Mus musculus GPN-loop GTPase 3 (Gpn3) [Q9D3W4]

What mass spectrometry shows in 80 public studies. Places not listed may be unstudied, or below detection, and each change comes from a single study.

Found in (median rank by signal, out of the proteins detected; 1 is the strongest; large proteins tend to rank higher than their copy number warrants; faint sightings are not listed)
  lung adenocarcinoma cells; rank 1800 of 5500 (1 study)
  spermatogonia; rank 2800 of 7300 (1 study)
  activated CD4+ T cells; rank 2300 of 4800 (1 study)
  pluripotent stem cells; rank 3000 of 7000 (1 study)
  thymus; rank 3300 of 7900 (2 studies, 1100 to 5500)
  mini-oocytes; rank 3000 of 6000 (1 study)
  neural progenitor cells; rank 3300 of 6300 (1 study)
  spermatocytes; rank 3500 of 7000 (1 study)
  embryonic stem cells; rank 3100 of 5200 (21 studies, middle half 2600 to 3300)
  testis; rank 4100 of 8900 (2 studies, 3700 to 4400)
  Hepa 1-6 cells; rank 3400 of 6100 (2 studies, 1600 to 5200)
  full-grown oocytes; rank 2900 of 4200 (1 study)
  activated B cells; rank 4000 of 7800 (2 studies, 3200 to 4800)
  CD8+ T cells; rank 3800 of 7000 (4 studies, 3000 to 4700)
  immortalized bone marrow-derived macrophages; rank 3600 of 6300 (1 study)
  spinal cord stem cell cultures; rank 4100 of 7700 (1 study)
  somites; rank 4100 of 7500 (1 study)
  primary myoblasts; rank 3700 of 6000 (1 study)
  Ba/F3 cells; rank 3400 of 4900 (1 study)
  anterior presomitic mesoderm; rank 4100 of 7500 (1 study)
  BV-2 cells; rank 4300 of 8100 (1 study)
  IMG microglial cells; rank 4200 of 7700 (2 studies, 4100 to 4400)
  embryonic fibroblasts; rank 3900 of 6600 (8 studies, middle half 3700 to 4200)
  gastruloids; rank 3600 of 5500 (1 study)
  small cell lung cancer cells; rank 3700 of 5700 (1 study)
  NIH-3T3 cells; rank 4100 of 6800 (1 study)
  posterior presomitic mesoderm; rank 4300 of 7400 (1 study)
  head; rank 3900 of 5800 (1 study)
  γδT17 cells; rank 4000 of 6100 (1 study)
  stomach; rank 4500 of 7700 (1 study)
  ML-1 cells; rank 4400 of 7100 (1 study)
  primary neurons; rank 5100 of 9200 (1 study)
  cytotoxic T cells; rank 4300 of 6400 (2 studies, 3900 to 4700)
  neuroblastoma tumor; rank 5100 of 8200 (2 studies, 4400 to 5900)
  B cells; rank 4900 of 7500 (1 study)
  B16-F10 cells; rank 4900 of 7400 (1 study)
  visceral adipose tissue; rank 5400 of 8700 (1 study)
  subcutaneous adipose tissue; rank 5500 of 8700 (1 study)
  blood progenitor cells; rank 5500 of 8300 (1 study)
  lung; rank 6300 of 9700 (1 study)

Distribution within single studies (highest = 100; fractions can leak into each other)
  fractions of neural stem cells: cytosol 100, whole 65, nucleus 19
  fractions of 4T1 cells: small extracellular vesicles 100, 2800 g pellet 13, large extracellular vesicles 12, motile vesicles 8, down to blebbisomes 8

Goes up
  LPS + IL-4 stimulation vs naive [primary B cells from mouse lymph nodes, activated in culture]: 11-fold (n=3)
  LPS and IL-4 (24 h) vs naive [CD19+ B cells sorted from lymph nodes of adult C57BL/6 mice]: 1.6-fold (n=3)
  anti-IgM (40 h) vs naive [B cells purified from lymph nodes of adult C57BL/6 mice]: 2.1-fold (n=3)
  anti-IgM + anti-CD40 (40 h) vs naive [B cells purified from lymph nodes of adult C57BL/6 mice]: 2-fold (n=3)
  anti-IgM + anti-CD40 + IL-4 (40 h) vs naive [B cells purified from lymph nodes of adult C57BL/6 mice]: 1.6-fold (n=3)
  anti-IgM + IL-4 (40 h) vs naive [B cells purified from lymph nodes of adult C57BL/6 mice]: 1.6-fold (n=3)
  CD3/CD28 activation for 48 h vs non-stimulated, empty vector [primary CD4+ T cells from mice transduced with an empty vector]: 1.8-fold (n=4)
  CD3/CD28 stimulation for 48 h vs not stimulated, Foxk1 knockout [CD8+ T cells from wild-type mice]: 2.3-fold (n=4)
  day 3 vs day 0 of reprogramming, CYLD-deficient [mouse embryonic fibroblasts and early iPSC colonies during reprogramming with Yamanaka factors]: 2-fold (n=3)
  Pam3CSK4 priming then transfected Kdo2-lipid A vs untreated [immortalized bone-marrow-derived macrophages from mice]: 1.9-fold (n=3)
  LPS (24 h) vs untreated [immortalized mouse macrophages (wild type)]: 2.2-fold (n=3)

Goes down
  Myc knockout vs control [splenic follicular B cells from mice, sorted and activated in culture with anti-IgM and IL-4 for 24 h]: 2-fold (n=3)
  serum/LIF steady state vs 2iL ground state [mouse E14Tg2a embryonic stem cells]: 2.3-fold (n=3)
  epiblast-like stem cells (72 h) vs 2iL ground state [mouse E14Tg2a embryonic stem cells]: 1.6-fold (n=3)
  2iL to serum/LIF for 1 day vs 2iL [mouse E14Tg2a embryonic stem cells]: 1.9-fold (n=3)
  2iL to serum/LIF for 3 days vs 2iL [mouse E14Tg2a embryonic stem cells]: 2.1-fold (n=3)
  2iL to serum/LIF for 7 days vs 2iL [mouse E14Tg2a embryonic stem cells]: 1.7-fold (n=3)
  Elp3 knockout vs control, both with 50 nM rapamycin [mouse EPP2 pancreatic cancer cells with doxycycline-induced Cas9]: 2.6-fold (n=5)
  50 nM rapamycin (40 h) vs DMSO in Elp3 knockout cells [mouse EPP2 pancreatic cancer cells with doxycycline-induced Cas9]: 2.3-fold (n=5)
  96 h vs 0 h [mouse embryonic stem cell-derived gastruloids]: 1.5-fold (n=3)
  120 h vs 0 h [mouse embryonic stem cell-derived gastruloids]: 1.7-fold (n=3)
  Neisseria OMVs (50 µg/mL, 24 h) vs PBS [mouse macrophages in culture]: 2.8-fold (n=3)
  postnatal day 5 vs day 2 [oocytes isolated from mouse ovaries]: 2.9-fold (n=6)
  early diplotene vs late pachytene spermatocytes [sorted male germ cells from mouse testis]: 2.6-fold (n=3)

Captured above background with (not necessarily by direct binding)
  anti-RNAPII pull-down vs IgG control, DMSO-treated cells [immunoprecipitates from mouse DPY30-mAID embryonic stem cells]: 7.9-fold (n=3)
  anti-RNAPII pull-down vs IgG control, auxin-treated cells (8 h) [immunoprecipitates from mouse DPY30-mAID embryonic stem cells]: 7.6-fold (n=3)

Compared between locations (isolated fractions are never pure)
  MoVes vs small EVs [extracellular vesicles from mouse 4T1 breast cancer cells]: 9.5-fold lower (n=3)
  nucleus vs whole cell input [mouse neural stem cells]: 3.4-fold lower (n=4)
  nucleus vs cytosol [mouse neural stem cells]: 5.2-fold lower (n=4)